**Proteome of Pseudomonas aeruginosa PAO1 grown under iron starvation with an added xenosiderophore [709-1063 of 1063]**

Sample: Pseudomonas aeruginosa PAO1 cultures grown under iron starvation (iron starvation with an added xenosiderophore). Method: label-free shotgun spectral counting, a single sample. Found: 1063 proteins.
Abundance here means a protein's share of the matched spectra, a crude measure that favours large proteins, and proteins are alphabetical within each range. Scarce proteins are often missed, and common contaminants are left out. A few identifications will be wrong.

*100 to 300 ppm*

| symbol | protein |
| --- | --- |
| A0A241XQX5 | Response regulator GacA |
| A0A3M5D4N9 | IclR family transcriptional regulator |
| A0A509JIV7 | Allophanate hydrolase |
| A0A643J875 | NAD(P)-dependent oxidoreductase |
| afsK | Serine/threonine-protein kinase AfsK |
| ahpF_1 | Alkyl hydroperoxide reductase subunit F |
| ALP65_00080 | 2,3-dihydroxy-2,3-dihydro-p-cumate dehydrogenase |
| ALP65_00088 | Alkaline proteinase inhibitor/ Outer membrane lipoprotein Omp19 domain-containing protein |
| ALP65_00108 | EAL domain-containing protein |
| ALP65_00127 | S1 motif domain-containing protein |
| ALP65_00263 | ADP-ribose pyrophosphatase |
| ALP65_00530 | Glutathione peroxidase |
| ALP65_00558 | Glycine zipper 2TM domain-containing protein |
| ALP65_00661 | Uncharacterized protein |
| ALP65_00900 | Sulfatase N-terminal domain-containing protein |
| ALP65_01202 | CN hydrolase domain-containing protein |
| ALP65_01244 | ABC transporter substrate-binding protein |
| ALP65_01642 | Outer membrane protein transport protein |
| ALP65_01654 | AAA domain-containing protein |
| ALP65_01681 | Nucleoid-associated protein ALP65_01681 |
| ALP65_01770 | Erythrose-4-phosphate dehydrogenase |
| ALP65_02084 | YgdI/YgdR family lipoprotein |
| ALP65_02307 | Transcriptional regulator |
| ALP65_02685 | Type VI secretion system contractile sheath small subunit |
| ALP65_02723 | Phosphoserine phosphatase |
| ALP65_02766 | Ferric uptake regulator family protein |
| ALP65_02813 | ABC transporter substrate-binding protein |
| ALP65_02844 | Lipoprotein |
| ALP65_02846 | TIGR00266 family protein |
| ALP65_02901 | Uncharacterized protein |
| ALP65_02909 | Uncharacterized protein |
| ALP65_03061 | DUF2135 domain-containing protein |
| ALP65_03068 | Peptidyl-prolyl cis-trans isomerase |
| ALP65_03362 | phosphoribosylformylglycinamidine cyclo-ligase |
| ALP65_03627 | Secretin/TonB short N-terminal domain-containing protein |
| ALP65_03823 | HTH deoR-type domain-containing protein |
| ALP65_04116 | Dihydrolipoyllysine-residue acetyltransferase component of pyruvate dehydrogenase complex |
| ALP65_04166 | Serine hydroxymethyltransferase-like domain-containing protein |
| ALP65_04232 | HTH araC/xylS-type domain-containing protein |
| ALP65_04268 | Methylcrotonoyl-CoA carboxylase |
| ALP65_04307 | GS catalytic domain-containing protein |
| ALP65_04340 | Octaprenyl diphosphate synthase |
| ALP65_04363 | Small-conductance mechanosensitive channel |
| ALP65_04392 | Histidine kinase |
| ALP65_04456 | ATP-grasp domain-containing protein |
| ALP65_04491 | fumarylacetoacetase |
| ALP65_04540 | N-formylglutamate deformylase |
| ALP65_200002 | Phenylalanine--tRNA ligase beta subunit |
| amgK | N-acetylmuramate/N-acetylglucosamine kinase |
| amiC_4 | N-acetylmuramoyl-L-alanine amidase AmiC |
| apbC | Iron-sulfur cluster carrier protein |
| apeB | Probable M18 family aminopeptidase 2 |
| appA_2 | ABC transporter substrate-binding protein |
| argB | Acetylglutamate kinase |
| aroC | Chorismate synthase |
| astE | Succinylglutamate desuccinylase |
| azoR_2 | FMN-dependent NADH-azoreductase |
| betB_2 | Betaine aldehyde dehydrogenase |
| bfr_1 | Bacterioferritin |
| bioA | Adenosylmethionine-8-amino-7-oxononanoate aminotransferase |
| bluR | HTH-type transcriptional repressor BluR |
| carA | Carbamoyl phosphate synthase small chain |
| CAZ10_00065 | DNA-binding response regulator |
| CAZ10_00230 | EVE domain protein |
| CAZ10_00630 | Amino acid ABC transporter substrate-binding protein |
| CAZ10_01935 | Branched-chain amino acid ABC transporter substrate-binding protein |
| CAZ10_02555 | DUF4136 domain-containing protein |
| CAZ10_12480 | DUF4845 domain-containing protein |
| CAZ10_14775 | DUF1073 domain-containing protein |
| CAZ10_15580 | DotU family type VI secretion system protein |
| CAZ10_16870 | DNA polymerase III subunit alpha |
| CAZ10_16965 | Succinyldiaminopimelate transaminase |
| CAZ10_17120 | P-type Zn(2+) transporter |
| CAZ10_17180 | diguanylate cyclase |
| CAZ10_20215 | DUF480 domain-containing protein |
| CAZ10_20275 | Molybdopterin-binding protein |
| CAZ10_21535 | ATPase |
| CAZ10_21995 | Cytochrome P450 |
| CAZ10_23120 | DNA 3'-5' helicase |
| CAZ10_26245 | Oxidoreductase |
| CAZ10_27450 | Thiol:disulfide interchange protein |
| CAZ10_27565 | C4-dicarboxylate transport sensor protein DctB |
| CAZ10_28475 | Aerotaxis receptor Aer |
| CAZ10_29230 | C4-dicarboxylate ABC transporter substrate-binding protein |
| CAZ10_29250 | Glutathione S-transferase |
| CAZ10_30330 | Cysteine hydrolase |
| CAZ10_30400 | FecR domain-containing protein |
| CAZ10_31895 | Peptidyl-prolyl cis-trans isomerase C |
| CAZ10_33615 | FAD-dependent oxidoreductase |
| CAZ10_35120 | Biotin carboxylase |
| CAZ10_36010 | ABC transporter substrate-binding protein |
| CAZ10_36565 | Cysteine protease |
| CCBH4851_00004 | Fec operon regulator FecR |
| cheA_3 | Chemotaxis protein CheA |
| cld | Rol |
| csrD | RNase E specificity factor CsrD |
| cueR_2 | HTH-type transcriptional regulator CueR |
| cyoA | Ubiquinol oxidase subunit 2 |
| cysA_1 | Sulfate/thiosulfate import ATP-binding protein CysA |
| cysD | Sulfate adenylyltransferase subunit 2 |
| dacB | D-alanyl-D-alanine carboxypeptidase DacB |
| dapB | 4-hydroxy-tetrahydrodipicolinate reductase |
| dapD | 2,3,4,5-tetrahydropyridine-2,6-dicarboxylate N-succinyltransferase |
| dapF | Diaminopimelate epimerase |
| dcd | dCTP deaminase |
| dctD_3 | Transcriptional regulator |
| ddl_1 | D-alanine--D-alanine ligase |
| deaD | ATP-dependent RNA helicase DeaD |
| der | GTPase Der |
| DT376_01020 | N-acetyl sugar amidotransferase |
| DT376_01405 | Pyridoxal phosphate-dependent aminotransferase |
| DT376_01575 | Uncharacterized protein |
| DT376_02770 | HlyD family efflux transporter periplasmic adaptor subunit |
| DT376_03335 | Gp7 |
| DT376_03350 | Uncharacterized protein |
| DT376_04030 | Propionate--CoA ligase |
| DT376_05950 | COG3650 family protein |
| DT376_09760 | Leucine--tRNA ligase |
| DT376_12180 | Osmotically-inducible lipoprotein OsmE |
| DT376_13405 | Amidohydrolase |
| DT376_15525 | Diaminopimelate decarboxylase |
| DT376_16915 | Nucleoid-associated protein YejK |
| DT376_18345 | ATP-binding protein |
| DT376_19490 | L-glutamate gamma-semialdehyde dehydrogenase |
| DT376_20075 | Diaminopimelate decarboxylase |
| DT376_20325 | transaldolase |
| DT376_23570 | Cyclohexane-1-carbonyl-CoA dehydrogenase |
| DT376_24120 | HIT family protein |
| DT376_30975 | Cysteine hydrolase |
| DT376_38260 | protein-glutamate methylesterase |
| DY940_00410 | DNA helicase II |
| DY940_00665 | Alginate biosynthesis transcriptional regulatory protein AlgB |
| DY940_00865 | Aspartate aminotransferase family protein |
| DY940_00980 | Class I SAM-dependent methyltransferase |
| DY940_04925 | Glycine zipper 2TM domain-containing protein |
| DY940_05045 | DUF5064 family protein |
| DY940_06190 | DUF883 domain-containing protein |
| DY940_08700 | hydroxymethylpyrimidine kinase |
| DY940_11525 | SDR family oxidoreductase |
| DY940_13090 | Biopolymer transporter ExbD |
| DY940_14205 | Oxaloacetate decarboxylase |
| DY940_14285 | histidine kinase |
| DY940_14635 | 3-oxoacyl-ACP reductase |
| DY940_17820 | Response regulator |
| DY940_17845 | DUF2300 domain-containing protein |
| DY940_17900 | Ribonuclease G |
| DY940_21920 | SDR family oxidoreductase |
| DY940_22340 | Biliverdin-producing heme oxygenase |
| DY940_22825 | RNA polymerase subunit sigma |
| DY940_24725 | VacJ family lipoprotein |
| DY940_24875 | Glutamate-pyruvate aminotransferase AlaA |
| DY940_27810 | Hydrogen peroxide-inducible genes activator |
| DY940_27920 | Phosphate-specific transport system accessory protein PhoU |
| DY940_31995 | Type 4a pilus minor pilin PilX |
| estA | Esterase EstA |
| F7O97_00180 | NUDIX hydrolase |
| F7O97_01265 | DUF3999 domain-containing protein |
| F7O97_04780 | Chromosome partitioning protein ParB |
| F7O97_05445 | NADH:flavin oxidoreductase/NADH oxidase |
| F7O97_07650 | HDOD domain-containing protein |
| F7O97_18140 | Tetratricopeptide repeat protein |
| F7O97_26230 | Metal ABC transporter ATP-binding protein |
| F7R07_07055 | AAA domain-containing protein |
| F7R07_14895 | ABC transporter substrate-binding protein |
| F7R07_22375 | histidine kinase |
| F7R07_24200 | Alkene reductase |
| F7R07_25620 | ShlB/FhaC/HecB family hemolysin secretion/activation protein |
| F7R07_29495 | Aldehyde dehydrogenase |
| fabD | Malonyl CoA-acyl carrier protein transacylase |
| fabG_12 | 3-oxoacyl-[acyl-carrier-protein] reductase FabG |
| fadI | 3-ketoacyl-CoA thiolase |
| fliY_2 | Cysteine ABC transporter |
| fmt | Methionyl-tRNA formyltransferase |
| ftsE | Cell division ATP-binding protein FtsE |
| glnK | Nitrogen regulatory protein P-II 2 |
| glnQ_5 | ATP-binding cassette domain-containing protein |
| glpK | Glycerol kinase |
| gly1 | Low specificity L-threonine aldolase |
| gmk | Guanylate kinase |
| GNQ20_00200 | Acyl-CoA dehydrogenase |
| GNQ20_05715 | ATP-dependent zinc protease |
| GNQ20_07010 | FCD domain-containing protein |
| GNQ20_09100 | Aminotransferase |
| GNQ20_10190 | Small-conductance mechanosensitive channel |
| GNQ20_10605 | Carbamoyltransferase |
| GNQ20_11910 | Probable ATP-binding protein YheS |
| GNQ20_12965 | ATP-dependent zinc protease |
| GNQ20_13710 | D-2-hydroxyglutarate dehydrogenase |
| GNQ20_15765 | ATP-binding cassette domain-containing protein |
| GNQ20_17540 | HAMP domain-containing protein |
| GNQ20_23805 | NAD-dependent epimerase/dehydratase family protein |
| GNQ20_24380 | Protein SirB1 N-terminal domain-containing protein |
| GNQ20_24385 | Amino acid dehydrogenase |
| GNQ20_26770 | ABC transporter |
| GNQ20_26890 | Serine/threonine protein kinase |
| GNQ20_27465 | DUF861 domain-containing protein |
| GNQ20_29490 | FAD-binding protein |
| GNQ20_30245 | Chromosome partitioning protein |
| GNQ48_00805 | N-acetyltransferase |
| GNQ48_06220 | Amino acid carrier protein |
| GNQ48_07570 | PP2C family serine/threonine-protein phosphatase |
| GNQ48_07840 | Chemotaxis protein CheW |
| GNQ48_08255 | Histidinol-phosphatase |
| GNQ48_08395 | DUF2059 domain-containing protein |
| GNQ48_11000 | NAD(P)H-binding protein |
| GNQ48_11840 | Outer membrane lipoprotein Blc |
| GNQ48_14080 | Bleomycin resistance protein |
| GNQ48_14700 | Probable S-methyl-5'-thioinosine phosphorylase |
| GNQ48_16430 | MCE family protein |
| GNQ48_16860 | HAMP domain-containing protein |
| GNQ48_19130 | Amino acid abc transporter substrate-binding paat family protein |
| GNQ48_22010 | MFS transporter |
| GNQ48_24660 | TauD/TfdA family dioxygenase |
| GNQ48_24735 | DUF861 domain-containing protein |
| GNQ48_28385 | Uncharacterized protein |
| gshA | Glutamate--cysteine ligase |
| gsiA_4 | ABC-type dipeptide transporter |
| gstB | Glutathione S-transferase GstB |
| GUL26_05840 | Methyltransferase domain-containing protein |
| GUL26_06670 | Serine protease |
| GUL26_11525 | Thiosulfate sulfurtransferase |
| GUL26_11580 | Replication-associated recombination protein A |
| GUL26_15380 | Molybdopterin molybdenumtransferase |
| GUL26_15410 | MOSC domain-containing protein |
| GUL26_20175 | Uncharacterized protein |
| GUL26_23905 | Isovaleryl-CoA dehydrogenase, mitochondrial |
| GUL26_26215 | TonB-dependent receptor |
| GUL26_29105 | Peptidase M14 |
| GUL26_29475 | HIT domain-containing protein |
| hchA | Protein/nucleic acid deglycase HchA |
| hemF | Oxygen-dependent coproporphyrinogen-III oxidase |
| hemH | Ferrochelatase |
| hemR_1 | Hemin receptor |
| hmgA | Homogentisate 1,2-dioxygenase |
| hxuA_3 | Heme/hemopexin-binding protein |
| ibpB | Heat-shock protein IbpA |
| ilvD | Dihydroxy-acid dehydratase |
| ilvN | Acetolactate synthase small subunit |
| imm1 | Pyocin-S1 immunity protein |
| IPC1295_11045 | Adenylate cyclase |
| IPC1295_14945 | FAD/FMN-containing dehydrogenase |
| IPC1295_18290 | NAD(P)-dependent oxidoreductase |
| iscA | Iron-binding protein IscA |
| iscR | Fe-S cluster assembly transcriptional regulator IscR |
| iscS_1 | cysteine desulfurase |
| kdsB | 3-deoxy-manno-octulosonate cytidylyltransferase |
| L4V69_04940 | Fumarylacetoacetate hydrolase family protein |
| L4V69_12430 | MlaD family protein |
| L4V69_12730 | Nucleoside-diphosphate sugar epimerase/dehydratase |
| L4V69_14300 | Phospho-2-dehydro-3-deoxyheptonate aldolase |
| L4V69_17060 | Lipoprotein |
| L4V69_17675 | Secreted protein |
| L4V69_22575 | Lipoprotein |
| L4V69_33845 | Methyl-accepting chemotaxis protein |
| leuA | 2-isopropylmalate synthase |
| leuB | 3-isopropylmalate dehydrogenase |
| linC_2 | 2,5-dichloro-2,5-cyclohexadiene-1,4-diol dehydrogenase |
| lolA | Outer-membrane lipoprotein carrier protein |
| lolB | Outer-membrane lipoprotein LolB |
| lon_1 | Lon protease |
| lptB_3 | Lipopolysaccharide export system ATP-binding protein LptB |
| metXS | Homoserine O-succinyltransferase |
| mfd | Transcription-repair-coupling factor |
| mnmH | tRNA 2-selenouridine synthase |
| msbA | Lipid A export ATP-binding/permease MsbA |
| mscK | Mechanosensitive channel MscK |
| mucP | Zinc metalloprotease |
| mupP | N-acetylmuramic acid 6-phosphate phosphatase |
| nagL_1 | Maleylacetoacetate isomerase |
| nfdA_2 | N-substituted formamide deformylase |
| nfuA | Fe/S biogenesis protein NfuA |
| ntaA | LLM class flavin-dependent oxidoreductase |
| ntrC | DNA-binding transcriptional regulator NtrC |
| nuoC | NADH-quinone oxidoreductase subunit C/D |
| osmY_2 | Osmotically-inducible protein Y |
| PAERUG_P19_London_7_VIM_2_05_10_00162 | Chromosome partitioning protein ParA |
| PAERUG_P19_London_7_VIM_2_05_10_00224 | Alpha/beta hydrolase family protein |
| PAERUG_P19_London_7_VIM_2_05_10_02118 | Pyridoxal phosphate homeostasis protein |
| PAERUG_P19_London_7_VIM_2_05_10_04149 | Uncharacterized protein |
| PAERUG_P19_London_7_VIM_2_05_10_04159 | Uncharacterized protein |
| PAERUG_P19_London_7_VIM_2_05_10_05265 | 3-oxoacyl-(Acyl carrier protein) synthase III |
| pagL | Lipid A deacylase |
| panC | Pantothenate synthetase |
| parC | DNA topoisomerase 4 subunit A |
| parE | DNA topoisomerase 4 subunit B |
| pchA | isochorismate synthase |
| pctC_1 | Chemotaxis transducer |
| pdxJ | Pyridoxine 5'-phosphate synthase |
| pgi | Glucose-6-phosphate isomerase |
| phaJ1 | (R)-specific enoyl-CoA hydratase |
| pheA | Bifunctional chorismate mutase/prephenate dehydratase |
| phzG2 | Putative pyridoxamine 5'-phosphate oxidase |
| pilT_2 | PilT/PilU family type 4a pilus ATPase |
| pilZ | PilZ domain protein |
| polA | DNA polymerase I |
| ppc | Phosphoenolpyruvate carboxylase |
| ppkA | non-specific serine/threonine protein kinase |
| ppx | Exopolyphosphatase |
| prfB | Peptide chain release factor 2 |
| prfC | Peptide chain release factor 3 |
| proB | Glutamate 5-kinase |
| prsE_2 | Membrane fusion protein (MFP) family protein |
| pstS | Phosphate-binding protein PstS |
| purE | N5-carboxyaminoimidazole ribonucleotide mutase |
| purK | N5-carboxyaminoimidazole ribonucleotide synthase |
| purT | Formate-dependent phosphoribosylglycinamide formyltransferase |
| pvdL | Pyoverdine non-ribosomal peptide synthetase/polyketide synthase PvdL |
| pyrB | Aspartate carbamoyltransferase |
| pyrC | Dihydroorotase |
| pyrF | Orotidine 5'-phosphate decarboxylase |
| Q9X6R2 | Hypothetical integral membrane protein |
| queF | NADPH-dependent 7-cyano-7-deazaguanine reductase |
| rdgB | dITP/XTP pyrophosphatase |
| rdgC | Recombination-associated protein RdgC |
| rhlB | ATP-dependent RNA helicase RhlB |
| rhlR | Regulatory protein RhlR |
| ribD | Riboflavin biosynthesis protein RibD |
| rlmB | 23S rRNA (guanosine-2'-O-)-methyltransferase RlmB |
| rlmJ | Ribosomal RNA large subunit methyltransferase J |
| rnc | Ribonuclease 3 |
| rodZ | Cytoskeleton protein RodZ |
| rpmE | Large ribosomal subunit protein bL31 |
| rpoD | RNA polymerase sigma factor RpoD |
| rpsT | Small ribosomal subunit protein bS20 |
| sdhB | Succinate dehydrogenase iron-sulfur subunit |
| secY | Protein translocase subunit SecY |
| sixA | Phosphohistidine phosphatase SixA |
| slyD | Peptidyl-prolyl cis-trans isomerase |
| suhB | Inositol-1-monophosphatase |
| tesA | Arylesterase |
| thiG | Thiazole synthase |
| tmk_2 | Thymidylate kinase |
| tolR | Tol-Pal system protein TolR |
| tpiA | Triosephosphate isomerase |
| trpB | Tryptophan synthase beta chain |
| trpD | Anthranilate phosphoribosyltransferase |
| tssK | Type VI secretion system baseplate subunit TssK |
| TUEID40_01310 | Strictosidine synthase |
| TUEID40_02918 | Molecular chaperone |
| TUEID40_04187 | Methyltransferase type 11 domain-containing protein |
| TUEID40_05193 | DUF4349 domain-containing protein |
| ubiE_2 | Ubiquinone/menaquinone biosynthesis C-methyltransferase UbiE |
| ubiG | Ubiquinone biosynthesis O-methyltransferase |
| upp | Uracil phosphoribosyltransferase |
| xcpQ | GspD family T2SS secretin variant XcpQ |
| xthA | Exodeoxyribonuclease III |
| yajC | Sec translocon accessory complex subunit YajC |
| yciK | Oxidoreductase YciK |
| yebE | DUF533 domain-containing protein |
| yfcG_4 | Glutathione S-transferase |
| yhdN_3 | Aldo/keto reductase |
| yidC | Membrane protein insertase YidC |
| yjiY | Carbon starvation CstA family protein |
| ytpA_2 | Phospholipase YtpA |
| zraR_4 | Response regulator |